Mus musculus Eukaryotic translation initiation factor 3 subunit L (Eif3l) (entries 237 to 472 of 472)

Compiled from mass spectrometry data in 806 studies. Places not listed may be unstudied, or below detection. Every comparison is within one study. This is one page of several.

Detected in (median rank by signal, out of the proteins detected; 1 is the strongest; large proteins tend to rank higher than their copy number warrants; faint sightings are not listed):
• EpH4 cells [#680 of 1800 (1 study)]
• cecum [#1100 of 4200 (1 study)]
• tibialis anterior muscle [#820 of 2500 (2 studies, 700 to 930)]
• skeletal muscle fibers [#700 of 1800 (1 study)]
• late 1-cell embryo [#1200 of 5200 (2 studies, 1100 to 1300)]
• monocytic MDSCs [#720 of 1900 (1 study)]
• γδT17 cells [#1300 of 6100 (1 study)]
• late 2-cell embryo [#1200 of 5200 (2 studies, 1100 to 1400)]
• cornea [#540 of 1000 (2 studies, 470 to 600)]
• cornea (Mus musculus with Homo sapiens) [#490 of 830 (1 study)]
• RIL-175 cells [#740 of 1900 (1 study)]
• MIN6 cells [#1300 of 5600 (2 studies, 400 to 2200)]
• splenic red pulp macrophages [#1400 of 6400 (1 study)]
• muscle-tendon junction [#1000 of 3400 (1 study)]
• hippocampal slice culture [#720 of 1800 (1 study)]
• left atrium [#1300 of 5300 (2 studies, 1100 to 1400)]
• dentate gyrus granule cell layer [#1100 of 3700 (1 study)]
• epididymal white adipose tissue [#1300 of 5500 (4 studies, 730 to 1700)]
• 3T3-L1 adipocytes [#960 of 3000 (1 study)]
• lung neutrophils [#1100 of 4000 (2 studies, 720 to 1500)]
• rectus femoris muscle [#910 of 2700 (1 study)]
• subcutaneous white adipose tissue [#1400 of 6100 (3 studies, 1100 to 1800)]
• cerebral cortex [#1200 of 4500 (15 studies, middle half 1000 to 1500)]
• right atrium [#1300 of 5500 (2 studies, 1200 to 1500)]
• C2C12 myotubes [#1100 of 3700 (4 studies, 860 to 1200)]
• ileum (Mus musculus with Schistosoma mansoni) [#600 of 1100 (1 study)]
• brown adipose tissue [#1200 of 4500 (10 studies, middle half 860 to 1500)]
• soleus muscle [#1300 of 4800 (5 studies, 1000 to 1500)]
• skin [#950 of 2600 (4 studies, 740 to 1300)]
• mast cells [#1500 of 6600 (1 study)]
• cancer-associated fibroblasts [#1400 of 5500 (1 study)]
• mixed forebrain culture [#1100 of 3300 (1 study)]
• corpus callosum [#1400 of 5100 (2 studies)]
• nucleus accumbens [#1400 of 5400 (1 study)]
• cortical thymic epithelial cells [#1100 of 2900 (1 study)]
• lung adenocarcinoma cells [#1500 of 5500 (1 study)]
• blood myeloid cells [#1500 of 6000 (1 study)]
• aortic root [#990 of 2400 (1 study)]
• retina [#1100 of 3100 (13 studies, middle half 930 to 1500)]
• aorta [#1200 of 3600 (5 studies, 1000 to 2300)]
• brain [#1400 of 5000 (42 studies, middle half 860 to 1700)]
• heart [#1300 of 4100 (27 studies, middle half 1000 to 1600)]
• Hoxb8-derived neutrophils [#1300 of 3900 (1 study)]
• hypothalamus [#1600 of 6200 (6 studies, 1200 to 2500)]
• colon crypt stem cells [#840 of 1600 (1 study)]
• subcutaneous adipose tissue [#1700 of 6200 (2 studies, 1300 to 2000)]
• hippocampus [#1400 of 4300 (40 studies, middle half 1100 to 1800)]
• pulmonary artery smooth muscle cells [#1000 of 2200 (1 study)]
• type II pneumocytes [#870 of 1600 (1 study)]
• skeletal muscle [#1300 of 3500 (14 studies, middle half 930 to 1500)]
• peripheral nerve [#1200 of 2900 (1 study)]
• kidney (Mus musculus with Mouse kidney parvovirus) [#1000 of 2100 (1 study)]
• triceps brachii muscle [#980 of 2000 (1 study)]
• brain endothelial cells [#1500 of 4300 (5 studies, 840 to 2000)]
• small intestine epithelium [#1400 of 4200 (2 studies, 1300 to 1600)]
• ventral tegmental area [#1300 of 3200 (1 study)]
• intestinal epithelial cells [#1900 of 7300 (1 study)]
• cerebellum [#1700 of 5500 (9 studies, middle half 1500 to 1900)]
• striatum [#1700 of 5700 (7 studies, 1100 to 3000)]
• adipose tissue [#1800 of 6500 (1 study)]
• primary hepatocytes [#1600 of 4900 (2 studies, 940 to 2400)]
• circle of Willis [#1500 of 4000 (1 study)]
• olfactory bulb [#1600 of 4800 (2 studies, 1500 to 1700)]
• suprachiasmatic nucleus [#920 of 1500 (1 study)]
• superior mesenteric artery [#1200 of 2400 (1 study)]
• sperm [#1600 of 4200 (3 studies, 970 to 1600)]
• right ventricle [#1700 of 4900 (3 studies, 1300 to 1800)]
• colon enterocytes [#940 of 1500 (1 study)]
• brainstem [#1700 of 5000 (2 studies, 1400 to 2100)]
• prostate [#1400 of 3100 (2 studies, 1200 to 1500)]
• aortic arch [#1100 of 1900 (2 studies, 670 to 1500)]
• cortical GFP-negative cells [#1500 of 3900 (2 studies, 1200 to 1900)]
• liver-recruited macrophages [#1700 of 4600 (1 study)]
• left ventricle [#1700 of 4900 (4 studies, 1300 to 2000)]
• synovial fluid [#1100 of 2000 (1 study)]
• visceral adipose tissue [#2000 of 6300 (2 studies, 1300 to 2600)]
• saliva [#1300 of 2700 (1 study)]
• colon absorptive progenitor cells [#1000 of 1600 (1 study)]
• gastrocnemius muscle [#1600 of 3800 (4 studies, 1300 to 1600)]
• kidney abscess (Mus musculus with Staphylococcus aureus) [#1200 of 2100 (1 study)]
• abscess interface (Mus musculus with Staphylococcus aureus) [#1300 of 2200 (1 study)]
• cortex [#2000 of 5400 (2 studies, 1400 to 2600)]
• cerebral microvessels [#1300 of 2300 (1 study)]
• heart infarct border zone [#1500 of 2900 (1 study)]
• lineage-negative bone marrow cells [#1800 of 4000 (1 study)]
• spinal cord [#1700 of 3400 (4 studies, 1300 to 2100)]
• blood plasma [#1500 of 2400 (1 study)]
• medial prefrontal cortex [#1600 of 2400 (1 study)]
• induced regulatory T cells [#2100 of 3800 (1 study)]
• cerebrospinal fluid [#1900 of 2800 (1 study)]
• cultured hippocampal neurons [#2700 of 4400 (1 study)]
• dentate gyrus [#2800 of 4700 (1 study)]

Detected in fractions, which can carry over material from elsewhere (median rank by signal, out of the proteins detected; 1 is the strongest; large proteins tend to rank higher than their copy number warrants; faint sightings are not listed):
• J774 macrophages, light membranes [#40 of 3100 (1 study)]
• neocortex, 80S ribosomes [#97 of 2200 (1 study)]
• SCLC cells, extracellular vesicles [#140 of 2300 (1 study)]
• MH-S cells, extracellular vesicles [#200 of 4300 (1 study)]
• stem cells, chromatin [#250 of 4300 (1 study)]
• testis, 80S ribosomes [#150 of 1400 (1 study)]
• C2C12 cells, cytoplasm [#340 of 6900 (1 study)]
• embryonic stem cells, ribosome-associated proteins [#110 of 730 (1 study)]
• embryonic fibroblasts, chromatin gradient fraction 3 [#130 of 990 (1 study)]
• macrophages, ribosomes [#170 of 1400 (1 study)]
• embryonic stem cells, cytosol [#270 of 3300 (1 study)]
• embryonic stem cells, ribosome pellet [#140 of 730 (1 study)]
• MIN6 cells, extracellular vesicles [#170 of 1100 (1 study)]
• neocortex, polysomes [#240 of 2000 (1 study)]
• liver, extracellular vesicles [#200 of 1400 (1 study)]
• small intestinal epithelial cells, cytosol [#390 of 4900 (1 study)]
• bone marrow, cytoplasm [#480 of 7300 (1 study)]
• primary myoblasts, cytoplasm [#350 of 3800 (1 study)]
• pancreatic cancer cells, culture medium [#300 of 2800 (1 study)]
• embryonic fibroblasts, membranes [#360 of 3700 (1 study)]
• MC38 cells, culture medium [#260 of 1800 (1 study)]
• embryonic tissues, ribosomes [#150 of 570 (1 study)]
• MC3T3-E1 cells, matrix vesicles [#260 of 1600 (1 study)]
• pancreas, soluble fraction [#410 of 4000 (1 study)]
• RAW264.7 cells, phagosomes [#350 of 2800 (1 study)]
• embryonic stem cells, nucleus [#510 of 5400 (2 studies, 300 to 720)]
• astrocytes, culture medium [#460 of 3400 (1 study)]
• mesothelial cells, cytosol [#530 of 4200 (1 study)]
• iKras PDAC cells, OOPS organic phase [#440 of 2800 (1 study)]
• gastrocnemius muscle, soluble fraction [#540 of 4300 (1 study)]
• T-cell blasts, exosomes [#460 of 3100 (1 study)]
• embryonic fibroblasts, cytoplasm [#380 of 2000 (1 study)]
• cortical neurons, membranes [#370 of 1900 (1 study)]
• intestinal organoids, mitochondria [#450 of 2700 (1 study)]
• TKE2 cells, extracellular vesicles [#300 of 1200 (1 study)]
• bone marrow c-Kit+ cells, culture medium [#290 of 1000 (1 study)]
• embryonic stem cells, nuclear extract [#500 of 2700 (1 study)]
• pancreas, extracellular matrix-enriched fraction [#340 of 1200 (1 study)]
• hepatic stellate cells, cytosol [#560 of 3100 (1 study)]
• inferior colliculus, synaptosome-enriched P2 fraction [#690 of 4700 (1 study)]
• brain, nucleus [#570 of 3100 (1 study)]
• brain endothelial cells, extracellular vesicles [#740 of 4900 (1 study)]
• liver, cytoplasm [#900 of 6600 (1 study)]
• epiblast stem cells, chromatin [#700 of 4000 (1 study)]
• spinal cord, insoluble fraction [#680 of 3800 (1 study)]
• small intestinal epithelial cells, membranes [#890 of 6400 (1 study)]
• 9091 pancreatic cancer cells, culture medium [#600 of 2700 (1 study)]
• T-cell blasts, T-cell immunological synaptosomes [#670 of 3300 (1 study)]
• brain microvessels, microvascular fragments [#1100 of 9100 (1 study)]
• iKras PDAC cells, RNA-bound proteins (OOPS interface) [#610 of 2600 (1 study)]
• dermal microvascular endothelial cells, extracellular vesicles [#690 of 3300 (1 study)]
• heart left ventricle, soluble fraction [#750 of 3800 (1 study)]
• E0771 LM2 cells, plasma membrane [#700 of 3300 (1 study)]
• hippocampus, cytosol [#1100 of 7800 (1 study)]
• cerebral cortex, cytosol [#1100 of 8200 (1 study)]
• frontal cortex, synaptosomes [#690 of 3000 (1 study)]
• embryonic stem cells, mitotic chromosomes [#720 of 3100 (1 study)]
• cortical neuron soma, soma [#990 of 5800 (1 study)]
• liver, post-nuclear supernatant [#830 of 3800 (1 study)]
• lung, extracellular vesicles [#820 of 3600 (1 study)]
• cortical cultures, culture medium (Mus musculus with Human alphaherpesvirus 1) [#720 of 2600 (1 study)]
• C2C12 cells, nucleus [#1100 of 5800 (1 study)]
• gonadal white adipocytes, culture medium [#1200 of 6900 (1 study)]
• mesothelial cells, membranes [#1100 of 6000 (1 study)]
• bone marrow neutrophils, neutrophil extracellular traps [#1000 of 4600 (1 study)]
• GT1-7 cells, mitochondria [#910 of 3400 (1 study)]
• cerebral cortex, synaptoneurosomes [#1500 of 8600 (1 study)]
• bone marrow neutrophils, neutrophil extracellular traps (Mus musculus with SFTS virus) [#1000 of 4200 (1 study)]
• GT1-7 cells, light organelle pellet [#960 of 3500 (1 study)]
• embryonic stem cells, chromatin [#1300 of 5700 (2 studies, 820 to 1700)]
• lung, nuclear extract [#1500 of 7400 (1 study)]
• heart, membranes [#1200 of 4900 (1 study)]
• bone marrow, membranes [#1600 of 8500 (1 study)]
• retina, membranes [#1100 of 4200 (1 study)]
• cancer-associated fibroblasts, culture medium [#1000 of 3400 (1 study)]
• pluripotent stem cells, chromatin [#1400 of 5600 (1 study)]
• early differentiated embryonic stem cells, chromatin [#1200 of 4200 (1 study)]
• liver, nuclear extract [#1500 of 6500 (1 study)]
• hippocampus, synaptosomes [#2400 of 8100 (1 study)]

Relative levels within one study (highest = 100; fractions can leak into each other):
• blastocyst 100, morula 53, germinal vesicle oocytes 25, 8-cell embryo 24, down to 2-cell embryo 17
• left atrium 100, right atrium 84, right ventricle 70, left ventricle 45
• liver 100, kidney 56, brain 47
• thymus 100, spleen 84, lung 11, kidney 7
• blastocyst 100, morula 76, 8-cell embryo 54, MII oocytes 44, down to late 1-cell embryo 34
• tendon 100, muscle-tendon junction 88, skeletal muscle 46
• cultured microglia 100, BV-2 cells 99, microglia 40
• liver 100, kidney 77, brain 57
• bone marrow 100, spleen 78, stomach 67, large intestine 47, down to heart 20
• paw skin 100, dorsal root ganglion 44, dorsal spinal cord 16, sciatic nerve 15
• fractions of neural stem cells: cytosol 100, whole 63, nucleus 28
• fractions of 4T1 cells: 2800 g pellet 100, small extracellular vesicles 48, large extracellular vesicles 46, blebbisomes 32, down to motile vesicles 5

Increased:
• primary B cells from mouse lymph nodes, activated in culture | LPS + IL-4 stimulation vs naive | 1.9× (n=3)
• primary B cells from mouse lymph nodes | activated vs naive | 3× (n=3)
• CD19+ B cells sorted from lymph nodes of adult C57BL/6 mice | LPS and IL-4 (24 h) vs naive | 2.2× (n=3)
• B cells purified from lymph nodes of adult C57BL/6 mice | anti-IgM (40 h) vs naive | 2.4× (n=3)
• B cells purified from lymph nodes of adult C57BL/6 mice | anti-IgM + anti-CD40 (40 h) vs naive | 2.5× (n=3)
• B cells purified from lymph nodes of adult C57BL/6 mice | anti-IgM + anti-CD40 + IL-4 (40 h) vs naive | 2× (n=3)
• B cells purified from lymph nodes of adult C57BL/6 mice | anti-IgM + IL-4 (40 h) vs naive | 1.6× (n=3)
• blastocysts from C57BL/6J female x PWK/PhJ male mice, cultured in vitro from 8-cell embryos vs full-grown oocytes of C57BL/6J female mice | blastocyst vs full-grown oocyte | 2.3× (n=2)
• CD8+ T cells from wild-type mice | CD3/CD28 stimulation for 48 h vs not stimulated, Foxk1 knockout | 1.5× (n=4)
• ribosome-associated proteins enriched by RAPIDASH from mouse E14 embryonic stem cells vs ribosome-containing sucrose cushion pellet from mouse E14 embryonic stem cells | RAPIDASH eluate vs sucrose cushion pellet | 1.4× (n=3)
• mouse oocytes and pre-implantation embryos, zona pellucida removed | morula vs 8-cell embryo | 2.1× (n=2)
• naive CD4+ T cells purified from spleens of mice | 24 h activation with anti-CD3/CD28 vs resting, young mice | 1.8× (n=3)
• mouse NIH-3T3 fibroblasts | valinomycin vs vehicle | 1.5× (n=3)
• tears of adult female mice | corneal abrasion (18 h) vs basal, in Pax6+/+ mice | 1.6× (n=5)

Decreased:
• brain of C57BL/6J mice | 4 weeks vs 1 week of age | 1.6× (n=9)
• chromatin purified by SPACE from 46C mouse embryonic stem cells | 2i + LIF medium vs serum + LIF medium | 2.6× (n=2)
• neutrophils differentiated from mouse Hoxb8 cells for 4 days vs mouse Hoxb8 cell-derived progenitors, before differentiation | day 4 neutrophils vs day 0 progenitors, control cells | 1.7× (n=3)
• mitochondria isolated from liver of adult C3H/HeJ mice | DEN-induced tumor vs saline-treated liver | 1.7× (n=8)
• matrix vesicles isolated from extracellular matrix of MC3T3-E1 mouse osteoblast cultures | day 21 vs day 7 of osteogenic differentiation | 2.7× (n=3)
• mouse NIH-3T3 fibroblasts | valinomycin with oleic acid vs valinomycin alone | 2.3× (n=3)

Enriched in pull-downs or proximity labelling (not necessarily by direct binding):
• brain tissue of wild-type and R6/2 Huntington's disease model mice, co-immunoprecipitation | anti-RBM5 rabbit antibody pull-down vs no-antibody control, wild type | quantified only in WT RBM5 rabbit Ab (n=4)
• immunoprecipitates from brain hemispheres of newborn (P0) mice | anti-MYT1L pull-down vs IgG control, in wild-type mice | 56× (n=3)
• immunoprecipitates from brain hemispheres of newborn (P0) mice | anti-MYT1L pull-down vs IgG control, in heterozygous Myt1l mutant mice | quantified only in HET MYT1L IP (n=3)
• immunoprecipitates from brain hemispheres of newborn (P0) mice | anti-MYT1L pull-down vs IgG control, in homozygous Myt1l mutant mice | 57× (n=3)
• streptavidin pull-downs of biotinylated proteins from BV-2 mouse microglia expressing TurboID alone vs streptavidin pull-downs of biotinylated proteins from untransduced BV-2 mouse microglia | TurboID-expressing cells vs untransduced cells, both with biotin and PBS | 4.7× (n=3)
• anti-FLAG pull-downs from Eif4a2-knockout mouse embryonic stem cells | FLAG-Eif4a2 isoform 1 pull-down vs empty FLAG vector | 17× (n=3)
• anti-HA pull-downs from mouse embryonic stem cells | HA-ZKSCAN3 pull-down vs GFP-expressing cells | quantified only in HA-ZKSCAN3 (n=3)
• chromatin immunoprecipitates from formaldehyde-crosslinked lung of C57BL/6N mice | BMAL1 pull-down vs IgG control, ZT4 | 8.7× (n=3)
• chromatin immunoprecipitates from formaldehyde-crosslinked lung of C57BL/6N mice | BMAL1 pull-down vs IgG control, ZT7 | 5.7× (n=3)
• streptavidin pull-downs from medial forebrain bundle of adult mice with APEX2 expressed in dopaminergic neurons | APEX2 labeling vs APEX2-negative control | quantified only in MFB APEX2 (n=4)
• streptavidin pull-downs from mouse N2a cells stably expressing myc-APEX2-CCNF | APEX2-CCNF biotinylation with biotin-phenol vs without biotin-phenol | quantified only in with biotin-phenol (n=3)
• nucleic acid affinity pull-downs from lysates of mouse RAW 264.7 macrophages | 5' cap0 ssRNA vs 5' hydroxyl ssRNA | 33× (n=4)
• nucleic acid affinity pull-downs from lysates of mouse RAW 264.7 macrophages | 5' cap1 ssRNA vs 5' hydroxyl ssRNA | 16× (n=4)
• streptavidin pull-downs of APEX2-biotinylated proteins from the substantia nigra pars compacta of adult mice with Anxa1-Cre-targeted dopamine neurons | Anxa1-Cre APEX2 pull-down vs Cre-negative control, Lrrk2 G2019S vehicle | 8.2× (n=3)

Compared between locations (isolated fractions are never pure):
• extracellular vesicles from mouse 4T1 breast cancer cells | MoVes vs small EVs | 7.8× lower (n=3)
• extracellular vesicles from mouse 4T1 breast cancer cells | MoVes vs large EVs | 9.8× lower (n=3)
• Mus musculus | GFP-positive interneurons vs GFP-negative cells, both sham | 1.6× lower (n=6)
• Mus musculus | dorsal spinal cord vs dorsal root ganglia | 2.7× lower (n=6)
• laser-capture microdissected regions of mouse small intestine | crypt region (Paneth cell-enriched) vs villi | 2.6× higher (n=3)
• Mus musculus | kidney vs brain | 1.3× higher (n=2)
• Mus musculus nuclear extract | kidney vs liver, ZT4 | 1.7× lower (n=3)
• Mus musculus nuclear extract | kidney vs liver, ZT7 | 2× lower (n=3)
• heart tissue of mice | left atrium vs left ventricle | 2× higher (n=3)
• Mus musculus | liver vs brain | 2.1× higher (n=2)
• Mus musculus | liver vs brain | 1.7× higher (n=2)
• Mus musculus nuclear extract | lung vs liver, ZT7 | 1.9× lower (n=3)
• mouse neural stem cells | nucleus vs whole cell input | 2.2× lower (n=4)
• mouse neural stem cells | nucleus vs cytosol | 3.4× lower (n=4)
• Mus musculus | outer nuclear layer vs photoreceptor segments, in control mice | 4.2× lower (n=6)
• Mus musculus | epithelial cell-enriched fraction vs whole jejunum tissue | 1.6× lower (n=9)
• Mus musculus T-cell blasts | TIS vs parental cell lysate | 2.6× lower (n=3)
• soleus muscle of mice, dissected into parts | tendon vs central muscle | 2.1× higher (n=4)

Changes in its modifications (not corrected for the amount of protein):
• Y539 phosphotyrosine (Q8QZY1): mouse NMuMG mammary epithelial cells stably expressing the indicated construct | Fgfr2 lacking exon 18 vs full-length Fgfr2 | 1.6× higher (n=3)